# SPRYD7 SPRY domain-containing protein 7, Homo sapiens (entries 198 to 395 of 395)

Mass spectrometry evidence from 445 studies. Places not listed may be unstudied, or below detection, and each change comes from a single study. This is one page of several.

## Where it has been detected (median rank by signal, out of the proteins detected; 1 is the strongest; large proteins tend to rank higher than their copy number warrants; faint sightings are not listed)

- pleura  rank 3700 of 5500 (1 study)
- cervical squamous cell carcinoma cells  rank 4000 of 6300 (1 study)
- lung adenocarcinoma cells  rank 4200 of 7100 (2 studies, 3800 to 4500)
- Mast97 cells  rank 4600 of 8700 (1 study)
- HEK293T cells (Homo sapiens with Severe acute respiratory syndrome coronavirus 2)  rank 3600 of 5200 (1 study)
- T-REx-293 cells  rank 4700 of 8900 (1 study)
- Huh7 cells  rank 4300 of 7400 (9 studies, middle half 3900 to 4500)
- HT-29 cells  rank 4800 of 9100 (3 studies, 3900 to 5000)
- iPSC-derived cardiomyocytes  rank 4100 of 6500 (3 studies, 3200 to 6700)
- endothelial colony forming cells  rank 4600 of 8300 (1 study)
- BT-549 cells  rank 4300 of 7200 (2 studies, 4100 to 4400)
- 1321N1 cells  rank 5200 of 11000 (1 study)
- K562 cells  rank 4400 of 7700 (9 studies, middle half 4100 to 4800)
- iPSC-derived myoblasts  rank 3800 of 5700 (1 study)
- LS1034 cells  rank 4500 of 7900 (1 study)
- tumor pericytes  rank 3800 of 5600 (1 study)
- lentoid bodies  rank 4700 of 8700 (1 study)
- AC16 cells  rank 4100 of 6500 (2 studies, 4000 to 4100)
- HMC3 cells  rank 4600 of 8100 (2 studies, 3700 to 5400)
- A549 cells (Homo sapiens with Simian adenovirus Y25 with Severe acute respiratory syndrome coronavirus 2)  rank 4100 of 6400 (1 study)
- fibroblasts (Homo sapiens with Murine respirovirus)  rank 4400 of 7300 (1 study)
- SNU-C5 cells (Homo sapiens with Escherichia coli)  rank 4900 of 9100 (1 study)
- mesangial cells  rank 4200 of 6800 (1 study)
- WM239A cells  rank 4300 of 7200 (1 study)
- colorectal adenoma  rank 4000 of 6300 (2 studies, 3600 to 4500)
- enteroids  rank 4100 of 6300 (1 study)
- exocrine pancreas parenchyma  rank 4000 of 5900 (1 study)
- Huh7 cells (Homo sapiens with Severe acute respiratory syndrome coronavirus 2)  rank 4500 of 7600 (1 study)
- SH-SY5Y cells  rank 4800 of 8400 (9 studies, middle half 4000 to 5300)
- liver metastasis  rank 4400 of 7000 (1 study)
- giant cell tumor of bone cells  rank 4400 of 7000 (1 study)
- neurons  rank 4000 of 5800 (1 study)
- Huh7 cells (Homo sapiens with SARS coronavirus)  rank 4200 of 6500 (1 study)
- cancer-associated fibroblasts  rank 4300 of 6700 (2 studies, 4000 to 4600)
- MEG-01 cells  rank 4500 of 7300 (2 studies, 4400 to 4600)
- hippocampal graft (Homo sapiens with Mus musculus)  rank 4600 of 7600 (1 study)
- SNU-C5 cells  rank 4700 of 8000 (1 study)
- iPSC-derived midbrain progenitor cells  rank 4300 of 6700 (1 study)
- iPSC-derived dopaminergic neurons  rank 5000 of 8800 (1 study)
- Ramos cells  rank 4400 of 6700 (2 studies, 4300 to 4400)
- pancreatic neuroendocrine neoplasm  rank 4500 of 7000 (1 study)
- cerebral organoids  rank 4700 of 7800 (1 study)
- AGS cells  rank 4300 of 6500 (2 studies, 3500 to 5200)
- HFFF-TERT fibroblasts (Homo sapiens with Human betaherpesvirus 5)  rank 4200 of 6200 (1 study)
- melanoma cells  rank 4600 of 7400 (1 study)
- SW620 cells  rank 4400 of 6500 (1 study)
- MIA PaCa-2 cells  rank 4500 of 6800 (3 studies, 3900 to 5200)
- kidney cortex  rank 4300 of 6200 (1 study)
- Merkel cell carcinoma xenograft tumor (Homo sapiens with Mus musculus)  rank 5600 of 11000 (1 study)
- OVCAR-8 cells  rank 4400 of 6600 (1 study)
- induced neurons  rank 5100 of 8700 (2 studies, 4300 to 5800)
- head and neck squamous cell carcinoma tumor  rank 5200 of 9200 (1 study)
- dermal microvascular endothelial cells  rank 4500 of 6700 (2 studies, 4400 to 4500)
- 293T cells  rank 4800 of 7600 (1 study)
- 293T cells (Homo sapiens with Severe acute respiratory syndrome coronavirus 2)  rank 4800 of 7600 (1 study)
- glioma stem cells  rank 5100 of 8500 (2 studies, 4100 to 6000)
- fibroblasts (Homo sapiens with Human betaherpesvirus 5)  rank 4600 of 6900 (1 study)
- AML cells  rank 4500 of 6600 (1 study)
- RKO cells  rank 4800 of 7400 (1 study)
- LX-2 cells  rank 4700 of 7300 (2 studies, 4600 to 4900)
- leukemic stem/progenitor cells  rank 4900 of 7800 (1 study)
- Huh7 cells (Homo sapiens with MERS coronavirus)  rank 4600 of 6900 (1 study)
- adrenal gland  rank 4600 of 6900 (2 studies, 4200 to 5100)
- gastric cancer cell lines  rank 4800 of 7500 (1 study)
- neural stem cells  rank 5100 of 8400 (2 studies, 4100 to 6200)
- SK-MEL-2 cells  rank 4600 of 6600 (1 study)
- Jurkat cells  rank 5100 of 8300 (2 studies, 4800 to 5500)
- AsPC-1 cells  rank 4600 of 6700 (1 study)
- iPSC-derived retinal pigment epithelium  rank 5000 of 7600 (1 study)
- ovarian tumor  rank 5000 of 7700 (2 studies, 4100 to 6000)
- GAMG cells  rank 5000 of 7400 (1 study)
- OV231 cells  rank 5000 of 7200 (1 study)
- U937 cells  rank 5100 of 7300 (1 study)
- foreskin fibroblasts  rank 5100 of 7200 (1 study)
- OPM-2 cells  rank 5400 of 8100 (1 study)
- D283 Med cells  rank 5900 of 9600 (1 study)
- iPSC-derived astrocytes (Homo sapiens with JC polyomavirus)  rank 5300 of 7600 (1 study)
- NALM-6 cells  rank 5500 of 8100 (1 study)
- JJN-3 cells  rank 5600 of 8400 (1 study)
- trophectoderm-like cells  rank 5700 of 8600 (1 study)
- cultured cancer cells  rank 5600 of 8300 (1 study)
- colorectal tumor  rank 6200 of 10000 (1 study)
- lymphoma cell lines  rank 5900 of 9100 (1 study)
- embryoid bodies  rank 5900 of 8900 (1 study)

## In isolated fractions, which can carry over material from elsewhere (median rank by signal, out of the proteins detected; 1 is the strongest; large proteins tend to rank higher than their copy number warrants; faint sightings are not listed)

- ARPE-19 cells, late endosomes  rank 170 of 2400 (1 study)
- ARPE-19 cells, early endosomes  rank 300 of 2600 (1 study)
- SHEP21N cells, membranes  rank 460 of 3200 (1 study)
- A549 cells, late endosomes (Homo sapiens with Influenza A virus)  rank 700 of 7200 (1 study)
- K562 cells, mitochondria soluble fraction  rank 470 of 2200 (1 study)
- IMR-5 cells, plasma membrane  rank 780 of 4500 (1 study)
- P493-6 cells, membranes  rank 680 of 2700 (1 study)
- Kelly cells, plasma membrane  rank 800 of 3400 (1 study)
- NBL-S cells, plasma membrane  rank 980 of 4800 (1 study)
- NGP cells, plasma membrane  rank 1100 of 5500 (1 study)
- SK-N-AS cells, plasma membrane  rank 1100 of 4400 (1 study)
- NB-EBC1 cells, plasma membrane  rank 1300 of 5000 (1 study)
- neuroblastoma xenograft, plasma membrane  rank 1200 of 4400 (1 study)
- SK-N-BE(2)-C cells, plasma membrane  rank 1400 of 4900 (1 study)
- SH-SY5Y cells, plasma membrane  rank 1400 of 4600 (1 study)
- IMR-90 cells, soluble fraction  rank 1700 of 7100 (1 study)
- IMR-90 cells, insoluble fraction  rank 1800 of 7300 (1 study)
- HEK293T cells, microsomes  rank 1600 of 5600 (1 study)
- A549 cells, early endosomes (Homo sapiens with Influenza A virus)  rank 1900 of 7400 (1 study)
- fibroblasts, organelles  rank 2000 of 6700 (1 study)

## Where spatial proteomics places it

- Golgi apparatus, including endosome and lysosome  HCC827 cells, MCF7 cells, NCI-H322 cells, U251 cells

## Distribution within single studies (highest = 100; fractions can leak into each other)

- HCC1419 cells 100, T47D cells 89, BT-20 cells 79, HCC38 cells 77, down to CAL-51 cells 57
- MDA-MB-453 cells 100, SUM185PE cells 83, MDA-MB-231 cells 81, BT-549 cells 79, down to HCC2157 cells 51
- foreskin fibroblasts 100, embryoid bodies 45, embryonic stem cells 38
- foreskin fibroblasts 100, embryoid bodies 57, embryonic stem cells 35
- KYSE-270 cells 100, SU.86.86 cells 98, TT cells 70, COR-L24 cells 14
- iPSC-derived endothelial cells 100, HUVEC 72, induced pluripotent stem cells 10
- CAL-33 cells 100, HEK293T cells 69, SK-N-AS cells 46, Jurkat cells 12
- SNU-387 cells 100, HLE cells 75, HLF cells 71, PLC/PRF/5 cells 59, down to Hep3B cells 7
- SNU-387 cells 100, HLE cells 76, HLF cells 71, PLC/PRF/5 cells 59, down to Hep3B cells 7
- fractions of HEK293T cells: REEP5-positive ER membrane vesicles 100, microsomes 92, whole 20
- fractions of HEK293T cells: microsomes 100, SEC61b-positive ER membrane vesicles 61, whole 25

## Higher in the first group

- human A375 melanoma cells | A922500 (DGAT1 inhibitor, 72 h) vs untreated | 1.7x (n=3)
- extracellular vesicles isolated from human amniotic fluid | term vs second trimester gestation | 2.8x (n=6)
- surgically resected breast tissue from patients with triple-negative breast cancer | triple-negative breast tumor vs matched adjacent non-tumor tissue | 1.6x (n=9)
- 10-week cortical organoids differentiated from human induced pluripotent stem cells vs human induced pluripotent stem cells (UCLiOO017-A-1 line) | cortical organoids (IDMA medium) vs undifferentiated iPSCs | quantified only in IDMA organoid (n=3)
- 10-week cortical organoids differentiated from human induced pluripotent stem cells vs human induced pluripotent stem cells (UCLiOO017-A-1 line) | cortical organoids (BrainPhys medium) vs undifferentiated iPSCs | quantified only in BrainPhys organoid (n=3)
- cultured human cells | covalent PIN1 inhibitor CL41 vs DMSO | 1.3x (n=2)
- cultured human cells (FamC set) | Torin plus ATR inhibitor vs Torin alone | 1.3x (n=4)
- embryoid bodies differentiated from human HS980 embryonic stem cells vs human HS980 embryonic stem cells | embryoid body differentiation vs undifferentiated stem cells | 1.5x (n=3)
- human HEK293T cells | MLN4924 (2 µM, 24 h) vs DMSO | 1.9x (n=3)
- human HEK293T cells | chronic heat stress 39 °C for 4 days vs 37 °C, Hsp90α knockout | 1.6x (n=3)
- human HEK293T cells | chronic heat stress 39 °C for 4 days vs 37 °C, Hsp90β knockout | 1.6x (n=3)
- human HEK293T cells | MG132 vs DMSO in complete medium | 3.4x (n=4)
- human HEK293T cells | MLN4924 vs DMSO in complete medium | 2.5x (n=4)
- human HEK293T cells | MG132 vs DMSO in cysteine-free medium | 3.8x (n=4)
- human HEK293T cells | MLN4924 vs DMSO in cysteine-free medium | 3.5x (n=4)
- lysosomes purified from human HEK293T cells | LYSET knockout vs wild type | 6.3x (n=3)
- CD34-positive hematopoietic stem cells from mobilized peripheral blood of healthy donors, expanded in vitro | 14 days on 3D PDMS scaffolds vs day 0 | 2x (n=4)
- human HFFF-TERT fibroblasts, cell-surface glycoprotein enrichment | vaccinia virus infection (18 h) vs mock | 2.5x (n=2)
- human HMC3 microglial cells | narciclasine (24 h) vs DMSO | 2x (n=3)
- human HMC3 microglial cells | Torin2 (24 h) vs DMSO | 1.9x (n=3)
- human HT-1080 fibrosarcoma cells | miR-940 overexpression vs control pre-miR transfection | 1.5x (n=4)
- induced hepatocytes differentiated from human iPSCs in culture vs human induced pluripotent stem cells | induced hepatocytes vs iPSCs, both control | 3.2x (n=5)
- human hiPSC-derived Ngn2-induced neurons vs human hiPSCs | Ngn2-induced neurons (18 days) vs hiPSCs | 4.3x (n=2)
- H9 human embryonic stem cells differentiating into induced neurons by NGN2 induction | day 1 vs day 0 of neuronal differentiation | 1.8x (n=2)
- H9 human embryonic stem cells differentiating into induced neurons by NGN2 induction | day 2 vs day 0 of neuronal differentiation | 2.2x (n=2)
- H9 human embryonic stem cells differentiating into induced neurons by NGN2 induction | day 4 vs day 0 of neuronal differentiation | 2.1x (n=2)
- H9 human embryonic stem cells differentiating into induced neurons by NGN2 induction | day 6 vs day 0 of neuronal differentiation | 1.7x (n=2); this study has 3 more such comparisons
- human iPSC-derived cells carrying doxycycline-inducible NGN2, cultured feeder-free | day 7 of neuronal induction vs undifferentiated iPSCs | 3.8x (n=3)
- human iPSC-derived cells carrying doxycycline-inducible NGN2, cultured feeder-free | day 14 of neuronal induction vs undifferentiated iPSCs | 3.3x (n=3)
- human iPSC-derived endothelial cells vs human induced pluripotent stem cells | iPSC-derived endothelial cells (day 21) vs undifferentiated iPSCs | 10x (n=3)
- human induced pluripotent stem cells differentiated into keratinocytes in culture | day 17 of differentiation vs day 0 | 2.4x (n=5)
- human KOLF2.1J iPSCs differentiated into neurons in culture | day 28 of neuronal differentiation vs undifferentiated iPSCs | 2.3x (n=5)
- human Ff-I01 iPSCs differentiated into hepatocyte-like cells in 2D culture | day 4 of differentiation vs day 0 iPSCs | 1.7x (n=2)
- human Ff-I01 iPSCs differentiated into hepatocyte-like cells in 2D culture | day 7 of differentiation vs day 0 iPSCs | 1.8x (n=3)
- human Ff-I01 iPSCs differentiated into hepatocyte-like cells in 2D culture | day 9 of differentiation vs day 0 iPSCs | 1.8x (n=3)
- human Ff-I01 iPSCs differentiated into hepatocyte-like cells in 2D culture | day 11 of differentiation vs day 0 iPSCs | 2.6x (n=3); this study has 3 more such comparisons
- lysosomes isolated by Lyso-IP from human K562 CRISPRi cells (total lysosomal extract) | ATP6V1E1 knockdown vs non-targeting control | 1.5x (n=3)
- human LNCaP cells grown in charcoal-stripped serum medium | 10 nM R1881 vs ethanol vehicle | 1.9x (n=3)
- IL-2 expanded human MAIT cells isolated from blood and cultured | stimulation (anti-CD3/CD28, IL-12, IL-18, 18 h) vs IL-2 only | 1.7x (n=4)
- human OCI-Ly18 diffuse large B cell lymphoma cells | DOT1L inhibitor plus EZH2 inhibitor vs DMSO | 1.6x (n=4)
- human OMM2.5 uveal melanoma cells expressing Cas9 with a doxycycline-inducible CDS2 sgRNA | doxycycline-induced CDS2 knockout vs DMSO vehicle | 1.4x (n=3)
- human pancreatic ductal adenocarcinoma cells | JWJ-01-306 (3 days) vs DMSO | 1.8x (n=3)
- human pancreatic ductal adenocarcinoma cells | JWJ-01-306 (5 days) vs DMSO | 2.1x (n=3)
- human pancreatic ductal adenocarcinoma cells | sotorasib plus JWJ-01-306 vs sotorasib alone (5 days) | 1.6x (n=3)
- pancreatic cells differentiated in vitro from human embryonic stem cell line HUES8 | day 59 duct-like organoids vs day 13 pancreatic progenitors | 1.6x (n=3)
- human PaTu-8902 pancreatic cancer cells | 5 uM brequinar (7 days) vs DMSO | 1.4x (n=3)
- human PC-3 prostate cancer cells | β-boswellic acid (50 µM, 48 h) vs untreated | 1.5x (n=3)
- human RD-ES Ewing sarcoma cells with doxycycline-inducible EWSR1-FLI1 shRNA | doxycycline-induced EWSR1-FLI1 knockdown vs untreated | 1.6x (n=3)
- in vitro differentiated human SGBS adipocytes | 10 µM TCBPA vs DMSO (8 days) | 1.7x (n=4)
- human SH-SY5Y neuroblastoma cells | retinoic acid in 10% FBS for 6 days vs undifferentiated | 2.2x (n=3)
- human SH-SY5Y neuroblastoma cells | retinoic acid then retinoic acid plus TPA in 10% FBS for 6 days vs undifferentiated | 2.5x (n=3)
- human SUM159 breast cancer cells | MZ1-resistant vs parental | 1.7x (n=4)
- human naive pluripotent stem cells differentiated in 2D culture toward trophectoderm | 2% DMSO vs N2B27 medium without DMSO | 1.5x
- human U1 promonocytic cells latently infected with HIV-1 | prostratin vs untreated | 1.3x (n=3)

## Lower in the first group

- human FreeStyle 293-F (HEK293) suspension cells | AAV5 triple transfection (72 h) vs mock transfection | 4.1x (n=3)
- human HEK293 cells grown on galactose medium | HA-tagged Orf9b expression vs mock, in wild-type cells | quantified only in WT mock (n=4)
- human HEK293 wild-type cells | hypoxia (1% O2, 1 week) vs normoxia (21% O2) | 2x (n=3)
- human induced pluripotent stem cells 201B7 vs human dermal fibroblasts HDF1388 in culture | iPSC 201B7 vs parental dermal fibroblasts | 2.7x (n=3)
- human MCF7 breast cancer cells | long-term estrogen-deprived (LTED) vs parental, both serum-starved and unstimulated | 2.1x (n=3)
- human MCF7 breast cancer cells | long-term estrogen-deprived (LTED) cells in their own estrogen-free medium vs parental cells in normal medium | 1.7x (n=3)
- human MCF7 breast cancer cells | long-term estrogen deprivation vs parental regular medium | 1.9x (n=3)
- human SKOV3-IP1 ovarian cancer cells | 500 nM decitabine vs untreated | 2.2x (n=3)
- tissue-engineered human veins | reconditioning with whole blood vs decellularized | 1.4x (n=15)

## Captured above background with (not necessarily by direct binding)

- lysosome immunoprecipitates (LysoIP, HA-tagged) from patient-derived glioblastoma stem-like cells vs FLAG-tag control immunoprecipitates from patient-derived glioblastoma stem-like cells | HA lysosome IP vs FLAG control IP, both DMSO-treated | quantified only in HA DMSO (n=4)
- anti-FLAG pull-downs from human HEK293 cells | FLAG-ACAD11 pull-down vs empty vector control pull-down | 6.1x (n=5)
- anti-HA pull-downs from human HEK293 cells | wild-type HA-N-MYC pull-down vs control pull-down | 4x (n=2)
- anti-HA pull-downs from human HEK293 cells | P44L HA-N-MYC pull-down vs control pull-down | 2.3x (n=2)
- GFP-Trap pull-downs from human HEK293 cells overexpressing EGFP-tagged constructs | EGFP-MAST1 truncation mast27 pull-down vs EGFP alone | 9.9x (n=3)
- GFP-Trap pull-downs from human HEK293 cells overexpressing EGFP-tagged constructs | EGFP-MAST1 truncation mast116 pull-down vs EGFP alone | 11x (n=3)
- GFP-Trap pull-downs from human HEK293 cells overexpressing EGFP-tagged constructs | EGFP-MAST1 truncation mast168 pull-down vs EGFP alone | 12x (n=3)
- lysosome immunoprecipitations from human 293T cells expressing tagged TMEM192 | TMEM192-3xHA vs TMEM192-2xFLAG IP, in TECPR2 mutant cells | quantified only in MUT HA LysoIP (n=4)
- NeutrAvidin pull-downs of clicked lipid-probe-labelled proteins from human HEK293T cells | YnPal probe vs palmitic acid control | quantified only in YnPal wild type (n=2)
- acyl-biotin exchange pull-downs from human HEK293T cells | with hydroxylamine vs without hydroxylamine | 24x (n=2)
- click chemistry streptavidin pull-downs (hydroxylamine eluted) from human HEK293T cells | alk-16 labelling vs DMSO, both hydroxylamine eluted | quantified only in alk-16 (n=3)

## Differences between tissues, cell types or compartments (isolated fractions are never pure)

- Homo sapiens A549 cells | late vs early endosomes, infected without amphotericin B | 3.9x higher (n=3)
- Homo sapiens | foreskin fibroblasts vs H9 embryonic stem cells | 2.6x higher (n=3)
- Homo sapiens | foreskin fibroblasts vs HS980 embryonic stem cells | 2.6x higher (n=3)
- human HEK293T cells expressing cleavable epitope-tagged REEP5 | microsomes vs cell lysate | 4.5x higher (n=3)
- human HEK293T cells expressing cleavable epitope-tagged SEC61b | microsomes vs cell lysate | 3.7x higher (n=3)
- Homo sapiens | HLE cells vs PH5CH hepatocytes | 1.6x higher (n=3)
- Homo sapiens | hiPS cells vs HEK293 cells, both carrying inducible KRAB-dCas9 | 5.3x lower (n=3)
- Homo sapiens | islets vs exocrine tissue, non-pregnant | 2x higher (n=6)